## Saccharomyces cerevisiae SEN34, tRNA-splicing endonuclease subunit SEN34 [P39707]

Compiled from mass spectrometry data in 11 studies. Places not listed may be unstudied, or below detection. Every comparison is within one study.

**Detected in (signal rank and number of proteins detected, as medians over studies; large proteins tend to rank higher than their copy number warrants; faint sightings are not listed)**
  cultured cells	no. 2600 of 3900 (5 studies, 1900 to 2800)

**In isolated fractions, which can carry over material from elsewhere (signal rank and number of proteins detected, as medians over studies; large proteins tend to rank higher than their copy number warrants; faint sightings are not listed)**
  cultured cells, mitochondria	no. 920 of 4100 (1 study)

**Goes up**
  Zeocin vs untreated, in wild-type cells — chromatin fraction of alpha-factor G1-arrested Saccharomyces cerevisiae cells — 1.4-fold (n=3)

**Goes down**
  nitrogen limitation (C/N 30) vs carbon limitation — Saccharomyces cerevisiae chemostat cultures at dilution rate 0.2 per hour — 1.7-fold (n=2)
  nitrogen limitation (C/N 50) vs carbon limitation — Saccharomyces cerevisiae chemostat cultures at dilution rate 0.2 per hour — 2.1-fold (n=2)
  nitrogen limitation (C/N 115) vs carbon limitation — Saccharomyces cerevisiae chemostat cultures at dilution rate 0.2 per hour — 2.1-fold (n=2)
  2 h glycerol at 37°C vs glucose, wild type — Saccharomyces cerevisiae BY4741 cells — 1.8-fold (n=4)
  desiccated and rehydrated soluble fraction vs total lysate — clarified lysate of Saccharomyces cerevisiae BY4742 cells from log-phase culture — 2-fold (n=3)
  37 °C vs 23 °C in wild type — mitochondria isolated from Saccharomyces cerevisiae YPH499 cells — 1.9-fold (n=4)

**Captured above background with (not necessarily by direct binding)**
  Phb2-FLAG pull-down vs untagged wild-type control, LDS elution — anti-FLAG pull-downs from lysed mitochondria of Saccharomyces cerevisiae — 3.2-fold (n=3)
  intermembrane space APEX vs no APEX, wild type — streptavidin pull-downs of biotinylated proteins from isolated mitochondria of Saccharomyces cerevisiae — quantified only in WT IMS-APEX (n=4)